Title: AKR1C3 (Aldo-keto reductase family 1 member C3) in Homo sapiens (entries 1 to 240 of 720)

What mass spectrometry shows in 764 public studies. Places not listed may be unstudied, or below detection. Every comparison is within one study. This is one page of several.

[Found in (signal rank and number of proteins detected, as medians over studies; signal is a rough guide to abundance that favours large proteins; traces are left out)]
- OE19 cells | #21 of 3200 (1 study)
- Huh1 cells | #35 of 5900 (2 studies, 9 to 61)
- A549-ACE2 cells (Homo sapiens with Severe acute respiratory syndrome-related coronavirus) | #35 of 5700 (1 study)
- A549 cells (Homo sapiens with Influenza A virus) | #42 of 7100 (4 studies, 22 to 260)
- A549-hACE2 cells | #42 of 6700 (1 study)
- A549-hACE2 cells (Homo sapiens with Severe acute respiratory syndrome coronavirus 2) | #44 of 6700 (1 study)
- A549 cells (Homo sapiens with Severe acute respiratory syndrome coronavirus 2) | #38 of 4100 (4 studies, 9 to 360)
- liver microtissues | #22 of 1300 (1 study)
- HepaRG cells | #29 of 2200 (3 studies, 18 to 66)
- A549 cells (Homo sapiens with Influenza B virus) | #46 of 5300 (1 study)
- A549 cells (Homo sapiens with Simian adenovirus Y25 with Severe acute respiratory syndrome coronavirus 2) | #58 of 6400 (1 study)
- SNU-475 cells | #26 of 1000 (1 study)
- A-498 cells | #70 of 7400 (1 study)
- A549 cells | #64 of 6200 (31 studies, middle half 26 to 220)
- H1792 cells | #44 of 2900 (1 study)
- NUGC cells | #44 of 2200 (1 study)
- A549 cells (Homo sapiens with Human adenovirus C serotype 5) | #93 of 5600 (1 study)
- SW1463 cells | #120 of 8600 (1 study)
- valve interstitial cells | #120 of 7600 (1 study)
- Caki-2 cells | #49 of 910 (1 study)
- OV81.2 cells | #140 of 7200 (1 study)
- urothelial tumoroids | #100 of 3800 (1 study)
- skull bone marrow | #110 of 4300 (1 study)
- intestinal epithelial cell monolayers | #120 of 5500 (1 study)
- gastric tumor tissue | #65 of 1500 (1 study)
- AsPC-1 cells | #110 of 4000 (3 studies, 59 to 210)
- H1944 cells | #90 of 2700 (1 study)
- urothelial tumor cells | #110 of 3700 (1 study)
- LM3 cells | #130 of 5300 (1 study)
- vertebra bone marrow | #140 of 5400 (1 study)
- MKN cells | #94 of 2200 (1 study)
- SK-OV-3 cells | #140 of 4800 (3 studies, 86 to 1000)
- hepatocyte spheroids | #140 of 3200 (3 studies, 87 to 150)
- UMRC-2 cells | #120 of 2400 (1 study)
- HepAD38 cells | #180 of 4400 (1 study)
- SKOV3-IP1 cells | #220 of 6300 (1 study)
- pelvis bone marrow | #200 of 5500 (1 study)
- colon goblet cells | #250 of 6800 (1 study)
- brown adipocytes | #180 of 3100 (1 study)
- colorectal cancer organoids | #220 of 4600 (4 studies, 77 to 2900)
- NCI-H2030 cells | #230 of 5000 (1 study)
- ileum | #200 of 3500 (1 study)
- NCI-H838 cells | #190 of 3100 (1 study)
- jejunal mucosa | #270 of 6400 (1 study)
- articular chondrocytes | #290 of 7200 (1 study)
- cultured adipocytes | #280 of 6000 (1 study)
- A549-ACE2 cells (Homo sapiens with Severe acute respiratory syndrome coronavirus 2) | #280 of 5700 (3 studies, 30 to 890)
- A549-ACE2 cells | #290 of 5700 (3 studies, 41 to 940)
- jejunal enterocytes | #310 of 6200 (1 study)
- hepatocytes | #240 of 3500 (7 studies, 45 to 880)
- liver metastasis | #340 of 7000 (1 study)
- honeycomb cyst airway | #240 of 3500 (1 study)
- small airway | #210 of 2600 (1 study)
- transplanted colon organoids | #300 of 4700 (1 study)
- gastric cancer cell lines | #380 of 7500 (1 study)
- subcutaneous adipose tissue | #240 of 3100 (4 studies, 160 to 400)
- enteroids | #350 of 6300 (1 study)
- colon organoids | #260 of 3300 (3 studies, 160 to 460)
- liver | #320 of 4700 (21 studies, middle half 120 to 690)
- trigeminal ganglion | #230 of 2300 (1 study)
- small intestine epithelium | #150 of 890 (1 study)
- primary hepatocytes | #360 of 4900 (3 studies, 140 to 440)
- alveolar type 2 epithelial cells | #260 of 2600 (1 study)
- lung microvascular endothelial cells | #350 of 4600 (1 study)
- skeletal muscle myotubes | #310 of 3400 (2 studies, 90 to 540)
- hematopoietic stem cells | #330 of 3500 (1 study)
- HepG2 cells | #420 of 5800 (21 studies, middle half 120 to 970)
- A673 cells | #430 of 5900 (2 studies, 360 to 490)
- mitral valve | #310 of 3000 (1 study)
- Ewing sarcoma cells | #490 of 7300 (1 study)
- patient-derived tumoroids | #470 of 6600 (1 study)
- coronary artery smooth muscle cells | #350 of 3600 (2 studies, 210 to 490)
- pelvis | #440 of 5400 (1 study)
- RPMI 8226 cells | #230 of 1600 (1 study)
- mobilized peripheral blood CD34+ cells | #540 of 8300 (1 study)
- H460 cells | #330 of 3000 (1 study)
- adipocytes | #370 of 3700 (2 studies, 360 to 390)
- Calu-3 cells (Homo sapiens with Severe acute respiratory syndrome coronavirus 2) | #530 of 7400 (4 studies, 440 to 1200)
- organotypic epidermis | #510 of 6700 (1 study)
- kidney cortex | #430 of 4600 (2 studies, 330 to 520)
- synovial fibroblasts | #490 of 6000 (1 study)
- internal thoracic artery endothelial cells | #350 of 3000 (1 study)
- kidney tubulointerstitium | #520 of 6800 (1 study)
- vertebra | #480 of 5700 (1 study)
- 3D intestinal model (Homo sapiens with Entamoeba histolytica) | #220 of 1200 (1 study)
- T-ALL cells | #560 of 7500 (1 study)
- OV231 cells | #560 of 7200 (1 study)
- CD34+ hematopoietic stem/progenitor cells | #570 of 7000 (1 study)
- terminal ileum | #270 of 1500 (1 study)
- HCCLM3 cells | #530 of 5800 (1 study)
- VL-17A cells | #550 of 6100 (1 study)
- jejunal enteroids | #590 of 6700 (1 study)
- kidney | #390 of 3000 (9 studies, middle half 300 to 620)
- bile | #330 of 2000 (2 studies, 280 to 380)
- CFPAC-1 cells | #340 of 2200 (2 studies, 250 to 430)
- C3A cells | #430 of 3400 (1 study)
- pericytes | #590 of 6500 (1 study)
- Hs 766T cells | #370 of 2400 (2 studies, 280 to 460)
- pancreatic neuroendocrine neoplasm | #650 of 7000 (1 study)
- EBC-1 cells | #660 of 7100 (1 study)
- KGN cells | #520 of 4100 (3 studies, 260 to 620)
- Caki-1 cells | #290 of 1200 (1 study)
- pancreatic cancer cell lines | #490 of 3500 (1 study)
- nasal epithelium ALI culture | #540 of 4300 (1 study)
- duodenum | #280 of 1200 (1 study)
- 3D intestinal model | #270 of 1100 (1 study)
- skull | #550 of 4200 (2 studies, 450 to 650)
- peripheral blood leukocytes | #540 of 4100 (1 study)
- nasal epithelium ALI culture (Homo sapiens with Severe acute respiratory syndrome coronavirus 2) | #560 of 4300 (1 study)
- N/TERT keratinocytes | #590 of 4700 (1 study)
- coronary artery endothelial cells | #600 of 4700 (3 studies, 390 to 650)
- HT-29 cells | #720 of 6800 (5 studies, 350 to 1800)
- MKN45 cells | #430 of 2400 (1 study)
- colon mucosa | #550 of 3700 (4 studies, 530 to 980)
- mammary epithelial and breast cancer cell lines | #590 of 4300 (1 study)
- DKFZ-BT40 cells | #680 of 5600 (1 study)
- AML cells | #710 of 6000 (3 studies, 500 to 3300)
- HCC1937 cells | #590 of 4100 (1 study)
- meibomian gland carcinoma cells | #570 of 3800 (1 study)
- keratinocytes | #610 of 4300 (3 studies, 380 to 2200)
- prostate tumor orthograft (Homo sapiens with Mus musculus) | #520 of 3000 (1 study)
- upper respiratory tract swabs (Homo sapiens with Severe acute respiratory syndrome coronavirus 2) | #330 of 1200 (1 study)
- Huh7 cells | #760 of 6200 (5 studies, 340 to 6700)
- Huh7 cells (Homo sapiens with MERS coronavirus) | #800 of 6900 (1 study)
- aortic valve | #620 of 3800 (1 study)
- pericytes (Homo sapiens with Severe acute respiratory syndrome coronavirus 2) | #800 of 6500 (1 study)
- endothelial cells | #650 of 4300 (1 study)
- cardiac microtissue | #580 of 3300 (1 study)
- pericytes (Homo sapiens with Human immunodeficiency virus 1 with Severe acute respiratory syndrome coronavirus 2) | #820 of 6500 (1 study)
- urinary bladder | #560 of 3100 (2 studies, 560 to 570)
- dermal fibroblasts | #770 of 5700 (7 studies, 300 to 4000)
- SW620 cells | #740 of 5000 (6 studies, 520 to 1200)
- coronary artery | #320 of 880 (1 study)
- induced hepatocytes | #820 of 5900 (1 study)
- NUGC-4 cells | #520 of 2300 (1 study)
- VCaP cells | #850 of 6300 (2 studies, 680 to 1000)
- cardiac fibroblasts | #610 of 3200 (2 studies, 340 to 870)
- thrombus | #520 of 2300 (1 study)
- LS180 cells | #1100 of 11000 (1 study)
- HGEK-16 gingival keratinocytes (Homo sapiens with Aggregatibacter actinomycetemcomitans) | #630 of 3300 (1 study)
- MDA-MB-415 cells | #690 of 4000 (1 study)
- imBMEP-A cells | #650 of 3500 (1 study)
- stratum corneum | #650 of 3500 (1 study)
- infrarenal aorta | #530 of 2300 (1 study)
- colorectal adenoma | #790 of 5200 (2 studies, 710 to 880)
- HPAF-II cells | #690 of 3800 (2 studies, 140 to 1200)
- renal proximal tubular epithelial cells | #970 of 7500 (1 study)
- LS174T cells | #770 of 4700 (2 studies, 740 to 800)
- tubulointerstitium | #410 of 1300 (1 study)
- sural nerve | #350 of 920 (1 study)
- Caco-2 cells | #820 of 4900 (6 studies, 89 to 2600)
- renal proximal tubular epithelial cells (Homo sapiens with BK polyomavirus) | #1000 of 7500 (1 study)
- pancreas | #800 of 4500 (5 studies, 100 to 1300)
- colon | #780 of 4300 (7 studies, 500 to 1300)
- breast | #920 of 5900 (3 studies, 580 to 1900)
- reticulocytes | #420 of 1200 (1 study)
- U251 cells | #900 of 5400 (3 studies, 660 to 4700)
- ascending colon | #580 of 2300 (1 study)
- bone marrow reticulocytes | #510 of 1700 (1 study)
- melanoma | #960 of 6100 (2 studies, 360 to 1600)
- HGEK-16 gingival keratinocytes (Homo sapiens with Aggregatibacter aphrophilus with Aggregatibacter actinomycetemcomitans) | #710 of 3300 (1 study)
- LGG275 astrocytoma cells | #910 of 5300 (1 study)
- sonicate fluid | #660 of 2700 (1 study)
- HGEK-16 gingival keratinocytes (Homo sapiens with Aggregatibacter aphrophilus) | #730 of 3300 (1 study)
- SW480 and SW620 cells | #770 of 3700 (1 study)
- RPTEC/TERT1 cells | #800 of 4000 (1 study)
- KM12SM cells | #1000 of 6700 (1 study)
- HGEK-16 gingival keratinocytes | #710 of 3100 (1 study)
- pancreatic tumor epithelium | #720 of 3200 (1 study)
- leukemic stem/progenitor cells | #1100 of 7800 (1 study)
- visceral adipose tissue | #620 of 2300 (3 studies, 410 to 1000)
- gastric tumor stroma | #510 of 1500 (1 study)
- olfactory mucosa | #760 of 3300 (1 study)
- muscle-tendon tissue | #740 of 3000 (1 study)
- anus | #680 of 2600 (1 study)
- Hs 578T cells | #1000 of 5600 (2 studies, 240 to 1800)
- pancreatic cancer cells | #1100 of 6300 (1 study)
- liver spheroids | #830 of 3700 (2 studies, 660 to 990)
- myospheres | #680 of 2500 (1 study)
- HBEC3-KT cells | #940 of 4600 (1 study)
- CD34+ bone marrow cells | #900 of 4100 (1 study)
- colorectal tumor | #1000 of 5100 (4 studies, 560 to 3800)
- blood | #650 of 2100 (2 studies, 280 to 1000)
- epithelium overlying fibroblastic foci | #720 of 2500 (1 study)
- SNU-387 cells | #1100 of 6300 (2 studies, 560 to 1700)
- soleus muscle | #990 of 4700 (2 studies, 590 to 1400)
- SUIT-2 cells | #730 of 2500 (1 study)
- rectal cancer | #920 of 4000 (1 study)
- GAMG cells | #1200 of 7000 (2 studies, 750 to 1700)
- middle temporal gyrus | #840 of 3200 (1 study)
- dermal interstitial fluid | #530 of 1300 (1 study)
- skin | #870 of 3400 (7 studies, 700 to 1500)
- LS1034 cells | #1300 of 7900 (1 study)
- urothelial cells | #1300 of 7500 (1 study)
- endometrium | #950 of 4000 (1 study)
- retina | #960 of 4100 (2 studies, 540 to 1400)
- HSMM-C3 cells | #970 of 4100 (1 study)
- MCF10A cells | #890 of 3400 (9 studies, middle half 660 to 2000)
- aortic endothelial cells | #1400 of 8600 (1 study)
- thoracic aorta | #1300 of 6800 (1 study)
- neuroblastoma cells | #950 of 3800 (1 study)
- iris | #810 of 2800 (1 study)
- cultured breast cell line | #1300 of 6900 (1 study)
- 22Rv1 cells | #1100 of 5000 (6 studies, 200 to 1900)
- endothelial colony forming cells | #1400 of 8300 (1 study)
- hippocampus | #1000 of 4200 (3 studies, 870 to 1400)
- choroid plexus organoids | #1200 of 6300 (1 study)
- urothelial cells (Homo sapiens with BK polyomavirus) | #1400 of 7500 (1 study)
- kidney tubular epithelial cells | #1500 of 9200 (1 study)
- BT40 cells | #1100 of 4600 (1 study)
- lung | #900 of 3200 (8 studies, middle half 830 to 1500)
- bronchial epithelial cells | #1100 of 4600 (2 studies)
- glioblastoma cells | #1200 of 5200 (4 studies, 540 to 4700)
- meninges | #840 of 2800 (2 studies, 400 to 1300)
- outer annulus fibrosus | #620 of 1500 (1 study)
- CA1 region of hippocampus | #1200 of 5300 (1 study)
- ovarian carcinoma | #1100 of 4400 (1 study)
- sensorimotor cortex | #920 of 3200 (1 study)
- exocrine pancreas | #1200 of 5800 (2 studies, 510 to 2000)
- adrenal gland | #1300 of 6300 (3 studies, 870 to 1600)
- intestine | #800 of 2400 (2 studies, 330 to 1300)
- bronchial epithelial cells (Homo sapiens with Severe acute respiratory syndrome-related coronavirus) | #1200 of 5400 (1 study)
- U-87 MG cells | #1200 of 5200 (4 studies, 380 to 1800)
- intestinal organoid monolayers (Homo sapiens with microbial community) | #1300 of 6300 (1 study)
- intrahepatic cholangiocarcinoma cell lines | #870 of 2700 (1 study)
- pancreatic tumor | #1500 of 7600 (3 studies, 780 to 1800)
- esophagus | #1200 of 4600 (4 studies, 470 to 2300)
- nasal secretions | #640 of 1400 (1 study)
- medulla oblongata | #920 of 2900 (1 study)
- BT-20 cells | #1300 of 6000 (2 studies, 490 to 2200)
- ReN-derived astrocytes | #830 of 2300 (1 study)
- skin fibroblasts | #1200 of 4400 (7 studies, 430 to 2800)
- HPAC cells | #860 of 2400 (3 studies, 530 to 1400)
- Caco-2 cells (Homo sapiens with Severe acute respiratory syndrome coronavirus 2) | #1200 of 5100 (4 studies, 300 to 2600)
- myocardium | #940 of 2800 (1 study)
- white matter | #900 of 2600 (5 studies, 480 to 1200)
- HaCaT cells (Homo sapiens with Human alphaherpesvirus 1) | #1400 of 5800 (1 study)
- metastatic pancreatic ductal adenocarcinoma tumor | #1500 of 7000 (1 study)
- cerebral cortex | #1300 of 5500 (5 studies, 930 to 2300)
- uterine fluid | #890 of 2400 (1 study)